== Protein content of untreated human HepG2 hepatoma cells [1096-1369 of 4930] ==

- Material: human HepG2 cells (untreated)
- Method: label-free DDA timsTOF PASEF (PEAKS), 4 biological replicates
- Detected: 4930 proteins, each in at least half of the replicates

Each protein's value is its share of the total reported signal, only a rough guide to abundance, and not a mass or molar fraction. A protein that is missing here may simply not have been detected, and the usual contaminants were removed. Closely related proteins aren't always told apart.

1096. Cyclin-dependent kinase 1 (CDK1)  0.019%
1097. 28 kDa heat- and acid-stable phosphoprotein (PDAP1)  0.018%
1098. Aldo-keto reductase family 1 member B10 (AKR1B10)  0.018%
1099. Zinc finger CCCH domain-containing protein 15 (ZC3H15)  0.018%
1100. Stalled ribosome sensor GCN1 (GCN1)  0.018%
1101. Tyrosine-protein phosphatase non-receptor type 1 (PTPN1)  0.018%
1102. Golgi integral membrane protein 4 (GOLIM4)  0.018%
1103. U4/U6 small nuclear ribonucleoprotein Prp31 (PRPF31)  0.018%
1104. Reticulophagy regulator 3 (RETREG3)  0.018%
1105. 7SK snRNA methylphosphate capping enzyme (MEPCE)  0.018%
1106. Stromal interaction molecule 1 (STIM1)  0.018%
1107. Ras-related protein Rab-5A (RAB5A)  0.018%
1108. FAST kinase domain-containing protein 5, mitochondrial (FASTKD5)  0.018%
1109. Nucleolar complex protein 2 homolog (NOC2L)  0.018%
1110. Inactive tyrosine-protein kinase PRAG1 (PRAG1)  0.018%
1111. Apoptosis-inducing factor 1, mitochondrial (AIFM1)  0.018%
1112. GTP:AMP phosphotransferase AK3, mitochondrial (AK3)  0.018%
1113. tRNA (adenine(58)-N(1))-methyltransferase catalytic subunit TRMT61A (TRMT61A)  0.018%
1114. Cathepsin B (CTSB)  0.018%
1115. Small ribosomal subunit protein mS40 (MRPS18B)  0.018%
1116. Mitochondrial import receptor subunit TOM70 (TOMM70)  0.018%
1117. Nuclear pore complex protein Nup214 (NUP214)  0.018%
1118. Aspartyl/asparaginyl beta-hydroxylase (ASPH)  0.018%
1119. Serine palmitoyltransferase 1 (SPTLC1)  0.018%
1120. Nuclear RNA export factor 1 (NXF1)  0.018%
1121. Trifunctional purine biosynthetic protein adenosine-3 (GART)  0.018%
1122. Ubiquitin-conjugating enzyme E2 N (UBE2N)  0.018%
1123. Large ribosomal subunit protein mL49 (MRPL49)  0.018%
1124. Nuclear pore complex protein Nup133 (NUP133)  0.018%
1125. Nuclear migration protein nudC (NUDC)  0.018%
1126. H/ACA ribonucleoprotein complex subunit DKC1 (DKC1)  0.018%
1127. Alpha-centractin (ACTR1A)  0.018%
1128. ATP-dependent RNA helicase DDX42 (DDX42)  0.018%
1129. Proteasome subunit alpha type-2 (PSMA2)  0.018%
1130. Gem-associated protein 2 (GEMIN2)  0.018%
1131. Thioredoxin-like protein 1 (TXNL1)  0.018%
1132. Large ribosomal subunit protein bL28m (MRPL28)  0.018%
1133. Cytoskeleton-associated protein 5 (CKAP5)  0.018%
1134. Pterin-4-alpha-carbinolamine dehydratase (PCBD1)  0.018%
1135. Ribosomal RNA processing protein 1 homolog B (RRP1B)  0.018%
1136. Cytochrome c1, heme protein, mitochondrial (CYC1)  0.018%
1137. DnaJ homolog subfamily C member 7 (DNAJC7)  0.018%
1138. Heterogeneous nuclear ribonucleoprotein D-like (HNRNPDL)  0.018%
1139. Translation initiation factor eIF2B subunit delta (EIF2B4)  0.018%
1140. S-adenosylmethionine synthase isoform type-2 (MAT2A)  0.018%
1141. Serine-threonine kinase receptor-associated protein (STRAP)  0.018%
1142. Choline dehydrogenase, mitochondrial (CHDH)  0.018%
1143. D-dopachrome decarboxylase (DDT)  0.017%
1144. Exportin-1 (XPO1)  0.017%
1145. Core histone macro-H2A.1 (MACROH2A1)  0.017%
1146. RNA-splicing ligase RtcB homolog (RTCB)  0.017%
1147. Proteasome subunit beta type-4 (PSMB4)  0.017%
1148. mRNA export factor RAE1 (RAE1)  0.017%
1149. Pseudouridylate synthase 7 homolog (PUS7)  0.017%
1150. Roundabout homolog 1 (ROBO1)  0.017%
1151. Nucleoporin NUP35 (NUP35)  0.017%
1152. Small ribosomal subunit protein mS34 (MRPS34)  0.017%
1153. Geranylgeranyl transferase type-2 subunit alpha (RABGGTA)  0.017%
1154. DNA fragmentation factor subunit alpha (DFFA)  0.017%
1155. Cytochrome b5 (CYB5A)  0.017%
1156. tRNA (adenine(58)-N(1))-methyltransferase non-catalytic subunit TRM6 (TRMT6)  0.017%
1157. Presequence protease, mitochondrial (PITRM1)  0.017%
1158. Serine/threonine-protein phosphatase PGAM5, mitochondrial (PGAM5)  0.017%
1159. Cysteine desulfurase (NFS1)  0.017%
1160. Epsin-1 (EPN1)  0.017%
1161. Zinc finger CCCH domain-containing protein 18 (ZC3H18)  0.017%
1162. Guanine nucleotide-exchange factor SEC12 (PREB)  0.017%
1163. ATP-dependent zinc metalloprotease YME1L1 (YME1L1)  0.017%
1164. Pyridoxine-5'-phosphate oxidase (PNPO)  0.017%
1165. Cleavage and polyadenylation specificity factor subunit 7 (CPSF7)  0.017%
1166. Arginase-2, mitochondrial (ARG2)  0.017%
1167. THUMP domain-containing protein 1 (THUMPD1)  0.017%
1168. RNA binding protein fox-1 homolog 2 (RBFOX2)  0.017%
1169. Soluble lamin-associated protein of 75 kDa (FAM169A)  0.017%
1170. Cyclin-dependent kinase 11B (CDK11B)  0.017%
1171. Ubiquilin-1 (UBQLN1)  0.017%
1172. Interferon-inducible double-stranded RNA-dependent protein kinase activator A (PRKRA)  0.017%
1173. Ketosamine-3-kinase (FN3KRP)  0.017%
1174. Titin (TTN)  0.017%
1175. DnaJ homolog subfamily C member 8 (DNAJC8)  0.017%
1176. Cell division cycle and apoptosis regulator protein 1 (CCAR1)  0.017%
1177. Replication factor C subunit 3 (RFC3)  0.017%
1178. Nucleolar protein 14 (NOP14)  0.017%
1179. Transmembrane protein 43 (TMEM43)  0.017%
1180. Leucine--tRNA ligase, cytoplasmic (LARS1)  0.017%
1181. Ribosomal protein S6 kinase alpha-3 (RPS6KA3)  0.017%
1182. Ubiquitin-conjugating enzyme E2 K (UBE2K)  0.017%
1183. Aspartyl aminopeptidase (DNPEP)  0.017%
1184. Dihydrolipoyllysine-residue acetyltransferase component of pyruvate dehydrogenase complex, mitochondrial (DLAT)  0.017%
1185. Periodic tryptophan protein 2 homolog (PWP2)  0.017%
1186. Scaffold attachment factor B2 (SAFB2)  0.017%
1187. Fibronectin type III domain-containing protein 3B (FNDC3B)  0.017%
1188. Ectonucleotide pyrophosphatase/phosphodiesterase family member 1 (ENPP1)  0.017%
1189. Ubiquitin-associated domain-containing protein 2 (UBAC2)  0.017%
1190. E3 ubiquitin-protein ligase TRIP12 (TRIP12)  0.017%
1191. Mitochondrial import inner membrane translocase subunit TIM50 (TIMM50)  0.017%
1192. Rho GTPase-activating protein 18 (ARHGAP18)  0.017%
1193. Formimidoyltransferase-cyclodeaminase (FTCD)  0.017%
1194. Retinol dehydrogenase 13 (RDH13)  0.017%
1195. Heterogeneous nuclear ribonucleoprotein U-like protein 1 (HNRNPUL1)  0.017%
1196. Dystrophin (DMD)  0.017%
1197. Inosine-5'-monophosphate dehydrogenase 2 (IMPDH2)  0.017%
1198. Nucleoporin Nup43 (NUP43)  0.017%
1199. Calcium homeostasis endoplasmic reticulum protein (CHERP)  0.017%
1200. Protein DDI1 homolog 2 (DDI2)  0.017%
1201. Small ribosomal subunit protein mS22 (MRPS22)  0.017%
1202. Aldo-keto reductase family 1 member C1 (AKR1C1)  0.017%
1203. NADH dehydrogenase [ubiquinone] 1 alpha subcomplex subunit 10, mitochondrial (NDUFA10)  0.017%
1204. Acetyl-CoA carboxylase 1 (ACACA)  0.017%
1205. Chromobox protein homolog 5 (CBX5)  0.017%
1206. Sulfotransferase 2A1 (SULT2A1)  0.017%
1207. Inactive C-alpha-formylglycine-generating enzyme 2 (SUMF2)  0.017%
1208. DnaJ homolog subfamily C member 11 (DNAJC11)  0.017%
1209. Bifunctional methylenetetrahydrofolate dehydrogenase/cyclohydrolase, mitochondrial (MTHFD2)  0.016%
1210. Large ribosomal subunit protein mL40 (MRPL40)  0.016%
1211. Heterogeneous nuclear ribonucleoprotein U-like protein 2 (HNRNPUL2)  0.016%
1212. ATP-dependent RNA helicase DHX30 (DHX30)  0.016%
1213. RNA cytosine C(5)-methyltransferase NSUN2 (NSUN2)  0.016%
1214. Serine/threonine-protein phosphatase 2A 65 kDa regulatory subunit A alpha isoform (PPP2R1A)  0.016%
1215. Prolyl endopeptidase (PREP)  0.016%
1216. Pre-mRNA-splicing factor ATP-dependent RNA helicase DHX16 (DHX16)  0.016%
1217. Glutamate-rich WD repeat-containing protein 1 (GRWD1)  0.016%
1218. Palmitoyl-protein thioesterase 1 (PPT1)  0.016%
1219. Ras GTPase-activating-like protein IQGAP1 (IQGAP1)  0.016%
1220. FAST kinase domain-containing protein 2, mitochondrial (FASTKD2)  0.016%
1221. Tyrosine--tRNA ligase, mitochondrial (YARS2)  0.016%
1222. Regucalcin (RGN)  0.016%
1223. Cytosolic acyl coenzyme A thioester hydrolase (ACOT7)  0.016%
1224. Unconventional myosin-Ic (MYO1C)  0.016%
1225. Signal peptidase complex subunit 2 (SPCS2)  0.016%
1226. Centrosomal protein of 131 kDa (CEP131)  0.016%
1227. Polyribonucleotide nucleotidyltransferase 1, mitochondrial (PNPT1)  0.016%
1228. Alanine--tRNA ligase, mitochondrial (AARS2)  0.016%
1229. Twinfilin-2 (TWF2)  0.016%
1230. COP9 signalosome complex subunit 1 (GPS1)  0.016%
1231. Lysozyme C (LYZ)  0.016%
1232. U5 small nuclear ribonucleoprotein 40 kDa protein (SNRNP40)  0.016%
1233. Lanosterol 14-alpha demethylase (CYP51A1)  0.016%
1234. AMP deaminase 2 (AMPD2)  0.016%
1235. Actin, cytoplasmic 2 (ACTG1)  0.016%
1236. Myeloid-derived growth factor (MYDGF)  0.016%
1237. 116 kDa U5 small nuclear ribonucleoprotein component (EFTUD2)  0.016%
1238. tRNA (guanine-N(7)-)-methyltransferase non-catalytic subunit WDR4 (WDR4)  0.016%
1239. Succinate--CoA ligase [GDP-forming] subunit beta, mitochondrial (SUCLG2)  0.016%
1240. Leukocyte elastase inhibitor (SERPINB1)  0.016%
1241. Aminoacyl tRNA synthase complex-interacting multifunctional protein 2 (AIMP2)  0.016%
1242. SR-related and CTD-associated factor 4 (SCAF4)  0.016%
1243. Carnitine O-palmitoyltransferase 1, liver isoform (CPT1A)  0.016%
1244. Protein cholesin (CHLSN)  0.016%
1245. Tubulin-specific chaperone A (TBCA)  0.016%
1246. PH-interacting protein (PHIP)  0.016%
1247. Glycylpeptide N-tetradecanoyltransferase 1 (NMT1)  0.016%
1248. Acidic leucine-rich nuclear phosphoprotein 32 family member A (ANP32A)  0.016%
1249. ATP-dependent RNA helicase DDX54 (DDX54)  0.016%
1250. Splicing factor 3B subunit 4 (SF3B4)  0.016%
1251. Vesicle-fusing ATPase (NSF)  0.016%
1252. Pre-mRNA-processing factor 19 (PRPF19)  0.016%
1253. 4-aminobutyrate aminotransferase, mitochondrial (ABAT)  0.016%
1254. SWI/SNF-related matrix-associated actin-dependent regulator of chromatin subfamily A member 1 (SMARCA1)  0.016%
1255. DNA ligase 1 (LIG1)  0.016%
1256. Succinate--CoA ligase [ADP/GDP-forming] subunit alpha, mitochondrial (SUCLG1)  0.016%
1257. UTP--glucose-1-phosphate uridylyltransferase (UGP2)  0.016%
1258. DNA-directed RNA polymerases I and III subunit RPAC1 (POLR1C)  0.016%
1259. Ribonucleoside-diphosphate reductase large subunit (RRM1)  0.016%
1260. pre-mRNA 3' end processing protein WDR33 (WDR33)  0.016%
1261. Carboxypeptidase D (CPD)  0.016%
1262. Sulfotransferase 1A3 (SULT1A3)  0.016%
1263. Non-selective voltage-gated ion channel VDAC3 (VDAC3)  0.016%
1264. Large ribosomal subunit protein eL32 (RPL32)  0.016%
1265. Lanosterol synthase (LSS)  0.016%
1266. GMP reductase 2 (GMPR2)  0.016%
1267. U3 small nucleolar ribonucleoprotein protein IMP3 (IMP3)  0.016%
1268. Cation-dependent mannose-6-phosphate receptor (M6PR)  0.016%
1269. Malate dehydrogenase, cytoplasmic (MDH1)  0.016%
1270. Melanoma-associated antigen D2 (MAGED2)  0.016%
1271. Thioredoxin domain-containing protein 12 (TXNDC12)  0.016%
1272. Prospero homeobox protein 1 (PROX1)  0.016%
1273. Protein arginine N-methyltransferase 1 (PRMT1)  0.016%
1274. Persulfide dioxygenase ETHE1, mitochondrial (ETHE1)  0.016%
1275. Dynein light chain 1, cytoplasmic (DYNLL1)  0.016%
1276. Fructosamine-3-kinase (FN3K)  0.016%
1277. Cordon-bleu protein-like 1 (COBLL1)  0.016%
1278. Alcohol dehydrogenase class-3 (ADH5)  0.016%
1279. Casein kinase II subunit alpha' (CSNK2A2)  0.016%
1280. 26S proteasome non-ATPase regulatory subunit 7 (PSMD7)  0.016%
1281. Mitotic checkpoint protein BUB3 (BUB3)  0.016%
1282. Transcriptional regulator QRICH1 (QRICH1)  0.016%
1283. Transcriptional repressor p66-alpha (GATAD2A)  0.016%
1284. Activator of basal transcription 1 (ABT1)  0.015%
1285. ER degradation-enhancing alpha-mannosidase-like protein 3 (EDEM3)  0.015%
1286. Dynamin-2 (DNM2)  0.015%
1287. Myosin light polypeptide 6 (MYL6)  0.015%
1288. Kinesin-like protein KIF16B (KIF16B)  0.015%
1289. U4/U6 small nuclear ribonucleoprotein Prp4 (PRPF4)  0.015%
1290. Actin-related protein 2/3 complex subunit 3 (ARPC3)  0.015%
1291. F-actin-capping protein subunit alpha-2 (CAPZA2)  0.015%
1292. Calponin-3 (CNN3)  0.015%
1293. Mitochondrial genome maintenance exonuclease 1 (MGME1)  0.015%
1294. Ubiquilin-2 (UBQLN2)  0.015%
1295. Small ribosomal subunit protein mS39 (PTCD3)  0.015%
1296. eIF5-mimic protein 1 (BZW2)  0.015%
1297. Glyoxylate reductase/hydroxypyruvate reductase (GRHPR)  0.015%
1298. Ankyrin repeat and SAM domain-containing protein 1A (ANKS1A)  0.015%
1299. Transcriptional activator protein Pur-alpha (PURA)  0.015%
1300. Serpin B6 (SERPINB6)  0.015%
1301. Dolichyl-diphosphooligosaccharide--protein glycosyltransferase subunit STT3A (STT3A)  0.015%
1302. Histone H2A type 2-B (H2AC21)  0.015%
1303. Nuclear pore complex protein Nup205 (NUP205)  0.015%
1304. 17-beta-hydroxysteroid dehydrogenase type 2 (HSD17B2)  0.015%
1305. Acireductone dioxygenase (ADI1)  0.015%
1306. N-alpha-acetyltransferase 10 (NAA10)  0.015%
1307. Fumarylacetoacetase (FAH)  0.015%
1308. Large ribosomal subunit protein eL28 (RPL28)  0.015%
1309. Isocitrate dehydrogenase [NAD] subunit alpha, mitochondrial (IDH3A)  0.015%
1310. Transcription elongation factor A protein 1 (TCEA1)  0.015%
1311. G-rich sequence factor 1 (GRSF1)  0.015%
1312. Serine/threonine-protein phosphatase PP1-alpha catalytic subunit (PPP1CA)  0.015%
1313. Tetratricopeptide repeat protein 38 (TTC38)  0.015%
1314. Charged multivesicular body protein 4b (CHMP4B)  0.015%
1315. Syntaxin-binding protein 2 (STXBP2)  0.015%
1316. ATPase family AAA domain-containing protein 3B (ATAD3B)  0.015%
1317. Eukaryotic translation initiation factor 5 (EIF5)  0.015%
1318. Dehydrogenase/reductase SDR family member 1 (DHRS1)  0.015%
1319. U2 small nuclear ribonucleoprotein B'' (SNRPB2)  0.015%
1320. Tripeptidyl-peptidase 2 (TPP2)  0.015%
1321. DNA polymerase epsilon subunit 4 (POLE4)  0.015%
1322. Secernin-1 (SCRN1)  0.015%
1323. Small ribosomal subunit protein uS12 (RPS23)  0.015%
1324. 1-acyl-sn-glycerol-3-phosphate acyltransferase alpha (AGPAT1)  0.015%
1325. Structural maintenance of chromosomes flexible hinge domain-containing protein 1 (SMCHD1)  0.015%
1326. DNA (cytosine-5)-methyltransferase 1 (DNMT1)  0.015%
1327. Guanine nucleotide-binding protein G(i) subunit alpha-3 (GNAI3)  0.015%
1328. Cytochrome c oxidase assembly factor 3 homolog, mitochondrial (COA3)  0.015%
1329. Deoxynucleotidyltransferase terminal-interacting protein 2 (DNTTIP2)  0.015%
1330. AP-2 complex subunit mu (AP2M1)  0.015%
1331. Early endosome antigen 1 (EEA1)  0.015%
1332. CCR4-NOT transcription complex subunit 9 (CNOT9)  0.015%
1333. Coiled-coil domain-containing protein 124 (CCDC124)  0.015%
1334. Exportin-5 (XPO5)  0.015%
1335. 26S proteasome non-ATPase regulatory subunit 5 (PSMD5)  0.015%
1336. FAS-associated factor 2 (FAF2)  0.015%
1337. Prefoldin subunit 6 (PFDN6)  0.015%
1338. Copine-3 (CPNE3)  0.015%
1339. Nuclear pore membrane glycoprotein 210 (NUP210)  0.015%
1340. Protein mago nashi homolog 2 (MAGOHB)  0.015%
1341. SUMO-conjugating enzyme UBC9 (UBE2I)  0.015%
1342. Galectin-3 (LGALS3)  0.015%
1343. Sorting nexin-2 (SNX2)  0.015%
1344. Solute carrier family 38 member 10 (SLC38A10)  0.015%
1345. Ubiquitin-conjugating enzyme E2 C (UBE2C)  0.015%
1346. Cytochrome c (CYCS)  0.015%
1347. Bifunctional phosphoribosylaminoimidazole carboxylase/phosphoribosylaminoimidazole succinocarboxamide synthetase (PAICS)  0.015%
1348. Structural maintenance of chromosomes protein 2 (SMC2)  0.015%
1349. Protein phosphatase methylesterase 1 (PPME1)  0.015%
1350. Small ribosomal subunit protein mS23 (MRPS23)  0.015%
1351. General transcription factor 3C polypeptide 5 (GTF3C5)  0.015%
1352. Protein Red (IK)  0.015%
1353. Mitochondrial import receptor subunit TOM40 homolog (TOMM40)  0.015%
1354. Ribosome biogenesis protein BMS1 homolog (BMS1)  0.015%
1355. Codanin-1 (CDAN1)  0.015%
1356. Aminopeptidase N (ANPEP)  0.015%
1357. Collagen alpha-4(IV) chain (COL4A4)  0.015%
1358. Eukaryotic peptide chain release factor subunit 1 (ETF1)  0.015%
1359. S-formylglutathione hydrolase (ESD)  0.015%
1360. Ceramide transfer protein (CERT1)  0.015%
1361. Thioredoxin reductase 1, cytoplasmic (TXNRD1)  0.015%
1362. Peripheral plasma membrane protein CASK (CASK)  0.014%
1363. Exosome complex component RRP4 (EXOSC2)  0.014%
1364. Cystatin-B (CSTB)  0.014%
1365. Charged multivesicular body protein 5 (CHMP5)  0.014%
1366. RRP12-like protein (RRP12)  0.014%
1367. Myosin-14 (MYH14)  0.014%
1368. RNA-binding protein 10 (RBM10)  0.014%
1369. MICOS complex subunit MIC19 (CHCHD3)  0.014%